# Proteome of untreated human SH-SY5Y neuroblastoma cells [1-207 of 8706]

SH-SY5Y is a widely used neuroblastoma line subcloned from SK-N-SH and often used as a model of catecholaminergic neurons. These untreated cells serve as the starting point in a study of the XPO1 nuclear export inhibitor selinexor.

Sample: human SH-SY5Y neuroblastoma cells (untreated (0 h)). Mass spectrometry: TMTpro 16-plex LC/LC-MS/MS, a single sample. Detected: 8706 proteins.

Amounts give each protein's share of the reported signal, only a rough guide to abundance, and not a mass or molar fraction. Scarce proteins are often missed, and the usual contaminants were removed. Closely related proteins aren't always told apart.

| Gene name | Accession | Description | Abundance (%) |
| --- | --- | --- | --- |
| H2BC19P | Q6DRA6 | Putative histone H2B type 2-D | 1 |
| H2BC21 | Q16778 | Histone H2B type 2-E | 0.99 |
| H2BC15 | Q99877 | Histone H2B type 1-N | 0.98 |
| PPIA | P62937 | Peptidyl-prolyl cis-trans isomerase A | 0.58 |
| B4E335 | B4E335 | cDNA FLJ52842, highly similar to Actin, cytoplasmic 1 | 0.56 |
| ACTG1 | K7EM38 | Actin, cytoplasmic 2 | 0.56 |
| H2BC26 | Q8N257 | Histone H2B type 3-B | 0.56 |
| H2BC1 | Q96A08 | Histone H2B type 1-A | 0.56 |
| H2BC13 | Q99880 | Histone H2B type 1-L | 0.55 |
| GAPDH | P04406 | Glyceraldehyde-3-phosphate dehydrogenase | 0.54 |
| H2BK1 | A0A2R8Y619 | Histone H2B type 2-K1 | 0.53 |
| B2RXF3 | B2RXF3 | Peptidyl-prolyl cis-trans isomerase | 0.52 |
| ENO1 | P06733 | Alpha-enolase | 0.47 |
| H3-3A | P84243 | Histone H3.3 | 0.44 |
| TUBA1B | P68363 | Tubulin alpha-1B chain | 0.42 |
| TUBA1A | Q71U36 | Tubulin alpha-1A chain | 0.42 |
| TUBA1C | Q9BQE3 | Tubulin alpha-1C chain | 0.42 |
| B7Z1K5 | B7Z1K5 | Tubulin alpha chain | 0.42 |
| RPS27A | P62979 | Ubiquitin-ribosomal protein eS31 fusion protein | 0.42 |
| HNRNPA2B1_26240343_390aa | HNRNPA2B1_26240343_390aa |  | 0.38 |
| TUBA4A | P68366 | Tubulin alpha-4A chain | 0.38 |
| A0A4D5RAB6 | A0A4D5RAB6 | Elongation factor 1-alpha 1 | 0.38 |
| HNRNPA2B1 | P22626 | Heterogeneous nuclear ribonucleoproteins A2/B1 | 0.38 |
| H2AX | P16104 | Histone H2AX | 0.36 |
| H2AC4 | P04908 | Histone H2A type 1-B/E | 0.36 |
| H4C1 | P62805 | Histone H4 | 0.36 |
| B4DW52 | B4DW52 | cDNA FLJ55253, highly similar to Actin, cytoplasmic 1 | 0.35 |
| HNRNPU | Q00839 | Heterogeneous nuclear ribonucleoprotein U | 0.34 |
| H2AC21 | Q8IUE6 | Histone H2A type 2-B | 0.34 |
| HNRNPA2B1_26240343_310aa | HNRNPA2B1_26240343_310aa |  | 0.33 |
| B4DNE0 | B4DNE0 | cDNA FLJ52573, highly similar to Elongation factor 1-alpha 1 | 0.33 |
| EEF1A1 | A0A087WVQ9 | Elongation factor 1-alpha 1 | 0.33 |
| HSPD1 | P10809 | 60 kDa heat shock protein, mitochondrial | 0.33 |
| PKM | P14618 | Pyruvate kinase PKM | 0.33 |
| HNRNPK | P61978 | Heterogeneous nuclear ribonucleoprotein K | 0.33 |
| B3KML9 | B3KML9 | Delta-tubulin | 0.33 |
| A0A4D5RAN2 | A0A4D5RAN2 | Tr-type G domain-containing protein | 0.33 |
| TUBB | P07437 | Tubulin beta chain | 0.32 |
| HNRNPA0 | Q13151 | Heterogeneous nuclear ribonucleoprotein A0 | 0.32 |
| ACTBL2 | Q562R1 | Beta-actin-like protein 2 | 0.32 |
| A0A4D5RAC7 | A0A4D5RAC7 | Tr-type G domain-containing protein | 0.32 |
| EEF1A2 | Q05639 | Elongation factor 1-alpha 2 | 0.32 |
| TUBB2A | Q13885 | Tubulin beta-2A chain | 0.32 |
| TUBB2B | Q9BVA1 | Tubulin beta-2B chain | 0.32 |
| RPLP2 | P05387 | Large ribosomal subunit protein P2 | 0.32 |
| H1-2 | P16403 | Histone H1.2 | 0.31 |
| HNRNPA1 | P09651 | Heterogeneous nuclear ribonucleoprotein A1 | 0.31 |
| NME2 | P22392 | Nucleoside diphosphate kinase B | 0.31 |
| H1-3 | P16402 | Histone H1.3 | 0.3 |
| H1-4 | P10412 | Histone H1.4 | 0.3 |
| HSPA8 | P11142 | Heat shock cognate 71 kDa protein | 0.3 |
| HNRNPM | P52272 | Heterogeneous nuclear ribonucleoprotein M | 0.3 |
| NONO | Q15233 | Non-POU domain-containing octamer-binding protein | 0.3 |
| HSP90AB1 | P08238 | Heat shock protein HSP 90-beta | 0.3 |
| HNRNPA3 | P51991 | Heterogeneous nuclear ribonucleoprotein A3 | 0.29 |
| HSP90AB3P | Q58FF7 | Putative heat shock protein HSP 90-beta-3 | 0.29 |
| NPM1 | P06748 | Nucleophosmin | 0.29 |
| SFPQ | P23246 | Splicing factor, proline- and glutamine-rich | 0.29 |
| PFN1 | P07737 | Profilin-1 | 0.29 |
| NME1 | P15531 | Nucleoside diphosphate kinase A | 0.29 |
| HSP90AA1 | P07900 | Heat shock protein HSP 90-alpha | 0.28 |
| NCL | P19338 | Nucleolin | 0.26 |
| SET | Q01105 | Protein SET | 0.26 |
| HSP90AB4P | Q58FF6 | Putative heat shock protein HSP 90-beta 4 | 0.25 |
| B4DJ43 | B4DJ43 | cDNA FLJ53341, highly similar to Tubulin beta-4 chain | 0.25 |
| TUBB3 | Q13509 | Tubulin beta-3 chain | 0.24 |
| ATP5F1A | P25705 | ATP synthase F(1) complex subunit alpha, mitochondrial | 0.24 |
| MDH2 | P40926 | Malate dehydrogenase, mitochondrial | 0.24 |
| HSPE1 | P61604 | 10 kDa heat shock protein, mitochondrial | 0.24 |
| YWHAG | P61981 | 14-3-3 protein gamma | 0.22 |
| YWHAB | P31946 | 14-3-3 protein beta/alpha | 0.22 |
| YWHAZ | P63104 | 14-3-3 protein zeta/delta | 0.22 |
| FSCN1 | Q16658 | Fascin | 0.21 |
| PRDX1 | Q06830 | Peroxiredoxin-1 | 0.21 |
| YWHAQ | P27348 | 14-3-3 protein theta | 0.21 |
| YWHAH | Q04917 | 14-3-3 protein eta | 0.21 |
| H1-6 | P22492 | Histone H1t | 0.21 |
| H1-1 | Q02539 | Histone H1.1 | 0.2 |
| PGK1 | P00558 | Phosphoglycerate kinase 1 | 0.2 |
| TPI1 | P60174 | Triosephosphate isomerase | 0.2 |
| SRSF5 | Q13243 | Serine/arginine-rich splicing factor 5 | 0.2 |
| HSP90B1 | P14625 | Endoplasmin | 0.19 |
| SSRP1 | Q08945 | FACT complex subunit SSRP1 | 0.19 |
| H1-5 | P16401 | Histone H1.5 | 0.19 |
| PHB1 | P35232 | Prohibitin 1 | 0.19 |
| HSPA5 | P11021 | Endoplasmic reticulum chaperone BiP | 0.19 |
| HSPA2 | P54652 | Heat shock-related 70 kDa protein 2 | 0.19 |
| RPL3 | P39023 | Large ribosomal subunit protein uL3 | 0.18 |
| COX5A | P20674 | Cytochrome c oxidase subunit 5A, mitochondrial | 0.17 |
| EEF1G | P26641 | Elongation factor 1-gamma | 0.17 |
| SNRPD2 | P62316 | Small nuclear ribonucleoprotein Sm D2 | 0.17 |
| CFL1 | P23528 | Cofilin-1 | 0.17 |
| PRPF19 | Q9UMS4 | Pre-mRNA-processing factor 19 | 0.17 |
| SRSF4 | Q08170 | Serine/arginine-rich splicing factor 4 | 0.16 |
| PPIB | P23284 | Peptidyl-prolyl cis-trans isomerase B | 0.16 |
| H2AZ2 | Q71UI9 | Histone H2A.V | 0.16 |
| CFL2 | Q9Y281 | Cofilin-2 | 0.16 |
| SNRPA | P09012 | U1 small nuclear ribonucleoprotein A | 0.16 |
| RAN | P62826 | GTP-binding nuclear protein Ran | 0.15 |
| RACK1 | P63244 | Small ribosomal subunit protein RACK1 | 0.15 |
| ALDOC | P09972 | Fructose-bisphosphate aldolase C | 0.15 |
| YWHAE | P62258 | 14-3-3 protein epsilon | 0.15 |
| LMNB2 | Q03252 | Lamin-B2 | 0.15 |
| MACROH2A2 | Q9P0M6 | Core histone macro-H2A.2 | 0.15 |
| CCT8 | P50990 | T-complex protein 1 subunit theta | 0.15 |
| TPM3 | P06753 | Tropomyosin alpha-3 chain | 0.15 |
| LDHA | P00338 | L-lactate dehydrogenase A chain | 0.15 |
| B4DJI1 | B4DJI1 | L-lactate dehydrogenase | 0.15 |
| EEF1B2 | P24534 | Elongation factor 1-beta | 0.14 |
| GLO1 | Q04760 | Lactoylglutathione lyase | 0.14 |
| SNRPB2 | P08579 | U2 small nuclear ribonucleoprotein B'' | 0.14 |
| RPS25 | P62851 | Small ribosomal subunit protein eS25 | 0.14 |
| AKR1B1 | P15121 | Aldo-keto reductase family 1 member B1 | 0.14 |
| SOD1 | P00441 | Superoxide dismutase [Cu-Zn] | 0.14 |
| RPSA | P08865 | Small ribosomal subunit protein uS2 | 0.14 |
| LMNB1 | P20700 | Lamin-B1 | 0.14 |
| RBMX | P38159 | RNA-binding motif protein, X chromosome | 0.14 |
| B4DLN6 | B4DLN6 | cDNA FLJ59033, highly similar to Protein disulfide-isomerase | 0.14 |
| CCT7 | Q99832 | T-complex protein 1 subunit eta | 0.14 |
| P4HB | P07237 | Protein disulfide-isomerase | 0.14 |
| RPS3A | P61247 | Small ribosomal subunit protein eS1 | 0.14 |
| LRRC59 | Q96AG4 | Leucine-rich repeat-containing protein 59 | 0.14 |
| LRRC59_48474749_331aa | LRRC59_48474749_331aa |  | 0.14 |
| EEF2 | P13639 | Elongation factor 2 | 0.13 |
| RPS3 | P23396 | Small ribosomal subunit protein uS3 | 0.13 |
| KHDRBS1 | Q07666 | KH domain-containing, RNA-binding, signal transduction-associated protein 1 | 0.13 |
| HNRNPC | P07910 | Heterogeneous nuclear ribonucleoproteins C1/C2 | 0.13 |
| B4DF70 | B4DF70 | cDNA FLJ60461, highly similar to Peroxiredoxin-2 | 0.13 |
| PHB2 | Q99623 | Prohibitin-2 | 0.13 |
| SRSF6 | Q13247 | Serine/arginine-rich splicing factor 6 | 0.13 |
| PPA1 | Q15181 | Inorganic pyrophosphatase | 0.13 |
| SLC25A5 | Q6NVC0 | SLC25A5 protein | 0.13 |
| YWHAE_1264569_109aa | YWHAE_1264569_109aa |  | 0.12 |
| HSPA9 | P38646 | Stress-70 protein, mitochondrial | 0.12 |
| RPLP0 | P05388 | Large ribosomal subunit protein uL10 | 0.12 |
| LRPPRC | P42704 | Leucine-rich PPR motif-containing protein, mitochondrial | 0.12 |
| PPP1CA | P62136 | Serine/threonine-protein phosphatase PP1-alpha catalytic subunit | 0.12 |
| GOT2 | P00505 | Aspartate aminotransferase, mitochondrial | 0.12 |
| ALDOA | P04075 | Fructose-bisphosphate aldolase A | 0.12 |
| PRDX3 | P30048 | Thioredoxin-dependent peroxide reductase, mitochondrial | 0.12 |
| HMGA1 | P17096 | High mobility group protein HMG-I/HMG-Y | 0.11 |
| B4DNX1 | B4DNX1 | cDNA FLJ53752, highly similar to Heat shock 70 kDa protein 1 | 0.11 |
| HSPA1L | P34931 | Heat shock 70 kDa protein 1-like | 0.11 |
| RPL32 | P62910 | Large ribosomal subunit protein eL32 | 0.11 |
| MATR3 | A8MXP9 | Matrin-3 | 0.11 |
| SLC25A4 | P12235 | ADP/ATP translocase 1 | 0.11 |
| TMSB10 | P63313 | Thymosin beta-10 | 0.11 |
| TMSB4X | P62328 | Thymosin beta-4 | 0.11 |
| HSPA1A | P0DMV8 | Heat shock 70 kDa protein 1A | 0.11 |
| TXN | P10599 | Thioredoxin | 0.11 |
| RPS16 | P62249 | Small ribosomal subunit protein uS9 | 0.11 |
| MACROH2A1 | O75367 | Core histone macro-H2A.1 | 0.1 |
| RPL13 | P26373 | Large ribosomal subunit protein eL13 | 0.1 |
| FKBP4 | Q02790 | Peptidyl-prolyl cis-trans isomerase FKBP4 | 0.1 |
| U2AF1 | Q01081 | Splicing factor U2AF 35 kDa subunit | 0.1 |
| H1-10 | Q92522 | Histone H1.10 | 0.1 |
| PEBP1 | P30086 | Phosphatidylethanolamine-binding protein 1 | 0.1 |
| ANP32A | P39687 | Acidic leucine-rich nuclear phosphoprotein 32 family member A | 0.1 |
| TUFM | P49411 | Elongation factor Tu, mitochondrial | 0.1 |
| PA2G4 | Q9UQ80 | Proliferation-associated protein 2G4 | 0.099 |
| DPYSL5 | Q9BPU6 | Dihydropyrimidinase-related protein 5 | 0.099 |
| ERBB3_56498455_416aa | ERBB3_56498455_416aa |  | 0.099 |
| PARP1 | P09874 | Poly [ADP-ribose] polymerase 1 | 0.099 |
| RAB1B | Q9H0U4 | Ras-related protein Rab-1B | 0.099 |
| TPM1 | B7Z596 | Tropomyosin alpha-1 chain | 0.097 |
| RUVBL2 | Q9Y230 | RuvB-like 2 | 0.096 |
| PRKDC | P78527 | DNA-dependent protein kinase catalytic subunit | 0.096 |
| SND1 | Q7KZF4 | Staphylococcal nuclease domain-containing protein 1 | 0.096 |
| GART | P22102 | Trifunctional purine biosynthetic protein adenosine-3 | 0.096 |
| SUMO2 | P61956 | Small ubiquitin-related modifier 2 | 0.095 |
| TBCA | O75347 | Tubulin-specific chaperone A | 0.095 |
| DSTN | P60981 | Destrin | 0.094 |
| SHMT2 | P34897 | Serine hydroxymethyltransferase, mitochondrial | 0.093 |
| B4DJ63 | B4DJ63 | Serine hydroxymethyltransferase | 0.093 |
| PSMA3 | P25788 | Proteasome subunit alpha type-3 | 0.093 |
| RAB1A | P62820 | Ras-related protein Rab-1A | 0.092 |
| ETFA | P13804 | Electron transfer flavoprotein subunit alpha, mitochondrial | 0.092 |
| CALR | P27797 | Calreticulin | 0.091 |
| DDX5 | P17844 | Probable ATP-dependent RNA helicase DDX5 | 0.09 |
| DDX17 | Q92841 | Probable ATP-dependent RNA helicase DDX17 | 0.09 |
| CS | O75390 | Citrate synthase, mitochondrial | 0.089 |
| SRSF1 | Q07955 | Serine/arginine-rich splicing factor 1 | 0.089 |
| TPM2 | P07951 | Tropomyosin beta chain | 0.089 |
| SAP18 | O00422 | Histone deacetylase complex subunit SAP18 | 0.088 |
| XRCC6 | P12956 | X-ray repair cross-complementing protein 6 | 0.087 |
| RPS28 | P62857 | Small ribosomal subunit protein eS28 | 0.087 |
| ILF3 | Q12906 | Interleukin enhancer-binding factor 3 | 0.087 |
| ANP32B | Q92688 | Acidic leucine-rich nuclear phosphoprotein 32 family member B | 0.086 |
| VCP | P55072 | Transitional endoplasmic reticulum ATPase | 0.086 |
| SUMO3 | P55854 | Small ubiquitin-related modifier 3 | 0.086 |
| RPL19 | P84098 | Large ribosomal subunit protein eL19 | 0.086 |
| STMN2 | Q93045 | Stathmin-2 | 0.086 |
| FH | P07954 | Fumarate hydratase, mitochondrial | 0.086 |
| FASN | P49327 | Fatty acid synthase | 0.085 |
| RPS7 | P62081 | Small ribosomal subunit protein eS7 | 0.084 |
| SLC25A31 | Q9H0C2 | ADP/ATP translocase 4 | 0.084 |
| TOMM70 | O94826 | Mitochondrial import receptor subunit TOM70 | 0.084 |
| ALDH2 | P05091 | Aldehyde dehydrogenase, mitochondrial | 0.083 |
| RPL4 | P36578 | Large ribosomal subunit protein uL4 | 0.083 |
| BCAP31 | P51572 | B-cell receptor-associated protein 31 | 0.082 |
| STMN1 | P16949 | Stathmin | 0.082 |
| SAFB | Q15424 | Scaffold attachment factor B1 | 0.082 |
| HSPA6 | P17066 | Heat shock 70 kDa protein 6 | 0.082 |
| DHX9 | Q08211 | ATP-dependent RNA helicase A | 0.082 |
| ALDH1A1 | P00352 | Aldehyde dehydrogenase 1A1 | 0.081 |
| GARS1 | P41250 | Glycine--tRNA ligase | 0.081 |
| RPL5 | P46777 | Large ribosomal subunit protein uL18 | 0.081 |

Beyond histones, actin and glycolytic enzymes, several heterogeneous nuclear ribonucleoproteins (HNRNPA2B1, HNRNPU, HNRNPK, HNRNPA0) rank among the most abundant proteins, reflecting a large pool of RNA-binding machinery.